eppl-1 (Ethanolamine-phosphate phospho-lyase homolog 1) in Caenorhabditis elegans

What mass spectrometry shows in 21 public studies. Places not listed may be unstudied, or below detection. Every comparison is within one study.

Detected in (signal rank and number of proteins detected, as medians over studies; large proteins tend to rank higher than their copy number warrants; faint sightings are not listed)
• L4 larva: #1700 of 6000 (1 study)
• whole animal: #1900 of 5000 (3 studies, 1300 to 2300)
• young adult: #2000 of 5200 (2 studies, 1600 to 2300)
• whole organism: #1900 of 4500 (5 studies, 1800 to 2500)
• whole body: #2200 of 5200 (6 studies, 1800 to 3100)
• larva: #1900 of 3300 (1 study)

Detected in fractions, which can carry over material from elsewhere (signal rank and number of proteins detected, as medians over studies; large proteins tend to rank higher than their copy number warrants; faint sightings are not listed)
• whole-animal lysate, insoluble fraction: #640 of 2700 (1 study)
• whole animal, insoluble fraction: #1200 of 3900 (1 study)

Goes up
• young adult Caenorhabditis elegans worms | vhl-1(ok161) mutant vs wild type | 2.6x (n=3)

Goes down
• insoluble protein aggregates from Caenorhabditis elegans | day 6 vs day 0, wild type | 4.8x (n=3)
• whole Caenorhabditis elegans worms | ufd-3 mutant vs wild type | 2.2x (n=3)
• soluble fraction of lysate from non-synchronized hsp-17 deletion Caenorhabditis elegans heated at 37 °C | added Sip1 vs no added chaperone | 1.6x (n=4)
• whole adult Caenorhabditis elegans worms fed E. coli HT115 | adult day 12 vs adult day 2, both control RNAi | 4.6x (n=5)
• whole 4-day-old adult Caenorhabditis elegans EG1285 unc-47p::GFP GABAergic reporter worms | 200 µg/mL silica nanoparticles vs water mock control | 2.1x (n=6)

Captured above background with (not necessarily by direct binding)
• TurboID proximity-labelling pull-downs from adult Caenorhabditis elegans | TurboID::NPP-14 pull-down vs TurboID::PIE-1 3'UTR control | 3.8x (n=3)
• streptavidin pull-downs of biotinylated proteins from whole L4/young adult Caenorhabditis elegans MP3 strain | SUTU-7::TurboID pull-down vs SEC-61.B TurboID control | 16x (n=3)
• streptavidin pull-downs of biotinylated proteins from whole L4/young adult Caenorhabditis elegans MP3 strain | SUTU-7::TurboID pull-down in maco-1 mutant vs SEC-61.B TurboID control | 13x (n=3)